Title: Mus musculus R3hdm2 (R3H domain-containing protein 2)

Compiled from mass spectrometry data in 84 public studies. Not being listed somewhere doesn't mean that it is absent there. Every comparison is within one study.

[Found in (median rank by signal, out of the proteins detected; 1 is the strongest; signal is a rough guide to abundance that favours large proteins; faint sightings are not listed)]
- cortex | no. 1600 of 6700 (1 study)
- mini-oocytes | no. 2100 of 6000 (1 study)
- MIN6 cells | no. 2700 of 8300 (1 study)
- cerebral cortex | no. 2800 of 6600 (7 studies, 2400 to 3300)
- prefrontal cortex | no. 2800 of 6200 (3 studies, 2700 to 4100)
- muscle stem cells | no. 3100 of 6900 (1 study)
- cortical neurons | no. 3200 of 6900 (3 studies, 3100 to 4400)
- full-grown oocytes | no. 2500 of 4200 (1 study)
- frontal cortex | no. 2900 of 5400 (2 studies, 2800 to 2900)
- neuroblastoma tumor | no. 3700 of 8200 (2 studies, 3700 to 3800)
- brain | no. 3500 of 6500 (14 studies, middle half 2600 to 4500)
- morula | no. 2900 of 4300 (2 studies, 2100 to 3700)
- hippocampus | no. 3700 of 6600 (11 studies, middle half 3100 to 4000)
- striatum | no. 4200 of 7800 (3 studies, 3800 to 4800)
- kidney | no. 4700 of 8700 (2 studies, 4600 to 4800)
- cerebellum | no. 4100 of 6300 (4 studies, 3200 to 4600)
- hippocampal neurons | no. 4400 of 7300 (2 studies, 3600 to 5300)
- liver | no. 4200 of 6600 (3 studies, 4100 to 4400)
- thalamus | no. 4900 of 8800 (1 study)
- embryo head | no. 4500 of 7400 (1 study)
- glomerulus | no. 4200 of 6300 (1 study)
- Th2 cells | no. 4500 of 7200 (1 study)
- podocytes | no. 4700 of 7400 (1 study)
- T cells | no. 4700 of 7400 (1 study)
- primary neurons | no. 5400 of 9200 (1 study)
- hepatoma cells | no. 5200 of 8600 (1 study)
- ovary | no. 5300 of 7900 (1 study)
- bone marrow-derived macrophages | no. 5400 of 8000 (2 studies, 5300 to 5500)
- glomeruli | no. 6100 of 9700 (1 study)
- blood progenitor cells | no. 5600 of 8300 (1 study)

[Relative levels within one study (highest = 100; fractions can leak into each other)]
- brain 100, liver 60, kidney 43
- frontal cortex 100, hippocampus 66, tectum 54, olfactory bulb 51, down to septum 45

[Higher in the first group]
- activated vs naive — primary B cells from mouse lymph nodes — quantified only in Activated control (n=3)
- 2i + LIF medium vs serum + LIF medium — 46C mouse embryonic stem cells — 1.6-fold (n=2)
- high-fat diet vs normal chow diet — liver of mice — 1.5-fold (n=8)

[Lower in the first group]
- Usp30 knockout vs wild type, both restimulated with anti-CD3 for 4.5 h — in vitro activated cytotoxic T lymphocytes from mouse, maintained in IL-2 — quantified only in WT TCR 4.5 h (n=4)
- CYLD-deficient vs wild-type, day 3 of reprogramming — mouse embryonic fibroblasts and early iPSC colonies during reprogramming with Yamanaka factors — 3-fold (n=3)
- CYLD-deficient vs wild-type, day 4 of reprogramming — mouse embryonic fibroblasts and early iPSC colonies during reprogramming with Yamanaka factors — 1.5-fold (n=3)
- day 3 vs day 0 of reprogramming, CYLD-deficient — mouse embryonic fibroblasts and early iPSC colonies during reprogramming with Yamanaka factors — 3.1-fold (n=3)
- 24 h 2D culture of primary hepatocytes vs whole liver — primary hepatocytes isolated from liver of adult male C57BL/6NTac mice and 2D-cultured vs liver of adult male C57BL/6NTac mice — quantified only in Liver (n=8)
- zygotene vs leptotene spermatocytes — sorted male germ cells from mouse testis — 1.7-fold (n=3)

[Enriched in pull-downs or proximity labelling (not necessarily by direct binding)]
- UV cross-linked vs non-cross-linked, wild type — RNA-bound peptides from brain cells of 12-week-old wild-type and R6/2 Huntington's disease model mice — quantified only in WT UV (n=5)
- UV cross-linked vs non-cross-linked, R6/2 model — RNA-bound peptides from brain cells of 12-week-old wild-type and R6/2 Huntington's disease model mice — quantified only in HD UV (n=5)
- Myc-BirA*-TRIM67 deltaRING pull-down vs Myc-BirA* alone — streptavidin pull-downs of biotinylated proteins from cultured mouse embryonic cortical neurons — 6.4-fold (n=2)
- BirA*-Roquin-1 pull-down vs BirA* alone — streptavidin pull-downs of BirA*-fusion proximity labeling in mouse embryonic fibroblasts (MEFs) — 32-fold (n=4)
- altSFPQ pull-down vs empty vector — co-immunoprecipitations from mouse N2A cells expressing HA-tagged human SFPQ variants or empty vector — 2.4-fold (n=4)
- NLS-truncated SFPQ pull-down vs empty vector — co-immunoprecipitations from mouse N2A cells expressing HA-tagged human SFPQ variants or empty vector — 2.5-fold (n=4)
- wild-type SFPQ pull-down vs empty vector, both under oxidative stress — co-immunoprecipitations from mouse N2A cells expressing HA-tagged human SFPQ variants or empty vector — 2-fold (n=4)
- altSFPQ pull-down vs empty vector, both under oxidative stress — co-immunoprecipitations from mouse N2A cells expressing HA-tagged human SFPQ variants or empty vector — 2.2-fold (n=4)
- NLS-truncated SFPQ pull-down vs empty vector, both under oxidative stress — co-immunoprecipitations from mouse N2A cells expressing HA-tagged human SFPQ variants or empty vector — 2.2-fold (n=4)
- TurboID-TTP pull-down vs TurboID alone, both after epoxomicin for 4 h — streptavidin pull-downs of biotinylated proteins from mouse RAW264.7 macrophage cells expressing TurboID — 2.2-fold (n=3)
- PSD-targeted TurboID vs no TurboID — streptavidin pull-downs from somatosensory cortex of Tlx3-Cre mice (layer 5 IT neurons) — quantified only in Tlx3 PSD (n=2)

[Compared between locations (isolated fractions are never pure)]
- cerebellum vs frontal cortex — Mus musculus — 2.1-fold lower (n=8)
- kidney vs brain — Mus musculus — 2.4-fold lower (n=2)
- liver vs brain — Mus musculus — 1.7-fold lower (n=2)

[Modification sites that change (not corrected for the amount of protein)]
- S263 phosphorylation (Q80TM6): 32 °C vs 37 °C, both in 350 mOsm/l medium — quiescent primary lung fibroblasts from mice, grown to confluence in culture — 2-fold lower (n=2)
- S381 phosphorylation (Q80TM6): BCNU and auranofin (2 h) vs untreated, both stimulated with insulin — 3T3-L1 adipocytes differentiated in culture from fibroblasts — 1.6-fold lower (n=4)
- S381 phosphorylation (Q80TM6): dexamethasone vs untreated, both unstimulated — mouse 3T3-L1 adipocytes differentiated in culture — 1.6-fold higher (n=4)
- S381 phosphorylation (Q80TM6): 4OHT induction of cRAF-ErT2 (2 h) vs non-induced, both with DMSO — Erk1-knockout, Erk2-null mouse embryonic stem cells expressing analogue-sensitive Erk2 Q103A and inducible cRAF-ErT2 — 4.2-fold higher (n=3)
- S381 phosphorylation (Q80TM6): day 3 vs day 1 after plating, Erk1 R84H — mouse NIH3T3 cell clones stably expressing human Erk1 — 3.8-fold lower (n=3)
- S381 phosphorylation (Q80TM6): BVD-523 vs no inhibitor, wild-type Erk1, day 3 — mouse NIH3T3 cell clones stably expressing human Erk1 — 4.3-fold lower (n=3)
- S381 phosphorylation (Q80TM6): BVD-523 vs no inhibitor, Erk1 R84S, day 3 — mouse NIH3T3 cell clones stably expressing human Erk1 — 3.7-fold lower (n=3)
- S393 phosphorylation (Q80TM6): 4OHT induction of cRAF-ErT2 (2 h) vs non-induced, both with DMSO — Erk1-knockout, Erk2-null mouse embryonic stem cells expressing analogue-sensitive Erk2 Q103A and inducible cRAF-ErT2 — 3.5-fold higher (n=3)
- S923 phosphorylation (Q80TM6): day 3 vs day 1 after plating, Erk1 R84H — mouse NIH3T3 cell clones stably expressing human Erk1 — 2.3-fold lower (n=3)
- T348 phosphorylation (Q80TM6): TrkC D240A;D242A knock-in vs wild type — cortex of 4-6 week-old mice — 1.6-fold lower (n=4)